3-Methyl-2-oxopentanoic acid

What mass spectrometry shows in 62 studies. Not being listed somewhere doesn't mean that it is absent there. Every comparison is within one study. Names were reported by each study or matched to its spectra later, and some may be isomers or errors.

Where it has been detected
* blood plasma (Homo sapiens); 15 studies
* blood serum (Homo sapiens); 5 studies
* blood serum (Mus musculus); 5 studies
* blood plasma (Mus musculus); 4 studies
* feces (Homo sapiens); 3 studies
* cecal contents (Mus musculus); 3 studies
* blood (Homo sapiens); 2 studies
* urine (Homo sapiens); 2 studies
* colon contents (Mus musculus); 2 studies
* eggs (Aedes albopictus); 1 study
* MDCK cells (Canis lupus familiaris); 1 study
* edible part (Daucus carota); 1 study
* edible part (Fragaria x ananassa); 1 study
* scalp (Homo sapiens); 1 study
* sputum (Homo sapiens); 1 study
* pluripotent stem cells (Homo sapiens); 1 study
* induced neurons (Homo sapiens); 1 study
* blood serum (Homo sapiens with Plasmodium falciparum); 1 study
* liver (Homo sapiens); 1 study
* amniotic fluid (Homo sapiens); 1 study
* K562 cells (Homo sapiens); 1 study
* red blood cells (Homo sapiens); 1 study
* cerebrospinal fluid (Homo sapiens); 1 study
* SEM cells from CNS (Homo sapiens); 1 study
* SEM cells (Homo sapiens); 1 study
* edible part (Malus domestica); 1 study
* NIH-3T3 cells (Mus musculus); 1 study
* placenta (Mus musculus); 1 study
* cecal contents (Mus musculus with Clostridioides difficile); 1 study
* blood (Mus musculus); 1 study
* feces (Mus musculus); 1 study
* blood plasma (Mus musculus with Plasmodium chabaudi); 1 study
* cecum (Mus musculus with Escherichia coli); 1 study
* cecum (Mus musculus); 1 study
* cultured kidney cells (Mus musculus); 1 study
* MEL cells (Mus musculus); 1 study
* erythroid progenitor cells (Mus musculus); 1 study
* cerebrospinal fluid (Mus musculus); 1 study
* colon mucosa (Mus musculus); 1 study
* proximal small intestine contents (Mus musculus); 1 study
* mid small intestine contents (Mus musculus); 1 study
* distal small intestine contents (Mus musculus); 1 study
* liver (Mus musculus); 1 study
* edible part (Musa acuminata); 1 study
* rumen fluid (Ovis aries); 1 study
* fruit (Phoenix dactylifera); 1 study
* edible part (Pyrus communis); 1 study
* amniotic fluid (Rattus norvegicus); 1 study
* hippocampus (Rattus norvegicus); 1 study
* gastrocnemius muscle (Rattus norvegicus); 1 study
* lung (Rattus norvegicus); 1 study
* liver (Rattus norvegicus); 1 study
* brown adipose tissue (Rattus norvegicus); 1 study
* white adipose tissue (Rattus norvegicus); 1 study
* kidney (Rattus norvegicus); 1 study
* heart (Rattus norvegicus); 1 study
* blood plasma (Rattus norvegicus); 1 study
* blood plasma (Tamiasciurus hudsonicus); 1 study
* feces (microbial community with Homo sapiens); 1 study

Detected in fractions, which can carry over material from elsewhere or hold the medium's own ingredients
* culture medium (Mus musculus); 1 study

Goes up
* mdx vs wild type, both after scruff stress — blood plasma of adult male C57BL/10 wild-type and mdx mice — 2.1-fold (n=8)
* scruff stress vs no stress in wild type — blood plasma of adult male C57BL/10 wild-type and mdx mice — 1.9-fold (n=8)
* scruff stress vs no stress in mdx — blood plasma of adult male C57BL/10 wild-type and mdx mice — 2.9-fold (n=8)
* 8% hypoxia for 2 days vs normoxia — serum of mice — 1.7-fold (n=8)
* 24 h after C. difficile challenge vs before challenge — cecal content of cefoperazone-treated adult C57BL/6 mice — 7.7-fold (n=7)
* 30 h after C. difficile challenge vs before challenge — cecal content of cefoperazone-treated adult C57BL/6 mice — 7-fold (n=7)
* embryonic (E14.5) CSF vs adult female CSF, both frozen — frozen cerebrospinal fluid of CD-1 mice vs frozen cerebrospinal fluid of adult CD-1 mice — 1.7-fold (n=4)
* embryonic (E14.5) CSF vs adult male CSF, both frozen — frozen cerebrospinal fluid of CD-1 mice vs frozen cerebrospinal fluid of adult CD-1 mice — 1.6-fold (n=4)
* Ift88 knockout vs Ift88 rescue — mouse Ift88-null kidney cells — 2.3-fold (n=6)
* spent medium after 24 h with cells vs unspent medium, in TIFM — Tumor Interstitial Fluid Medium (TIFM) for culturing mouse pancreatic ductal adenocarcinoma cells — 6-fold (n=6)
* week 2 vs week 1 after diagnosis — stool of people with primary Clostridioides difficile infection — 2.7-fold (n=46)
* week 4 vs week 1 after diagnosis — stool of people with primary Clostridioides difficile infection — 2.6-fold (n=36)
* ceftriaxone (1 h) vs untreated — NIH 3T3 mouse fibroblast cells — 1.8-fold (n=4)

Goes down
* amoxicillin vs vehicle — luminal contents of the cecum of C57BL/6 mice — 8.4-fold (n=6)
* amoxicillin vs vehicle — luminal contents of the colon of C57BL/6 mice — 5.7-fold (n=5)
* amoxicillin vs vehicle — luminal contents of the distal small intestine of C57BL/6 mice — 2.7-fold (n=6)
* 100 nM folic acid vs 2,000 nM folic acid (6 days) — human K562 cells cultured in RPMI — 2.4-fold (n=4)
* 100 nM vs 2,000 nM folic acid, vehicle — human K562 cells — 1.5-fold (n=3)
* 100 nM folic acid vs 2000 nM folic acid — human K562 cells — 1.7-fold (n=3)
* SHIN1 (1.25 uM, 48 h) vs vehicle, both in 2000 nM folic acid — human K562 cells — 1.6-fold (n=3)
* 100 nM folic acid for 4 days vs 2,000 nM folic acid — human K562 cells — 1.8-fold (n=4)
* 100 nM folic acid for 8 days vs 2,000 nM folic acid — human K562 cells — 2.2-fold (n=3)
* 100 nM folic acid for 4 days vs 2,000 nM folic acid — mouse erythroleukemia (MEL) cells in culture — 2-fold (n=4)
* 100 nM folic acid for 6 days vs 2,000 nM folic acid — mouse erythroleukemia (MEL) cells in culture — 2.7-fold (n=3)
* 100 nM folic acid for 8 days vs 2,000 nM folic acid — mouse erythroleukemia (MEL) cells in culture — 3.5-fold (n=3)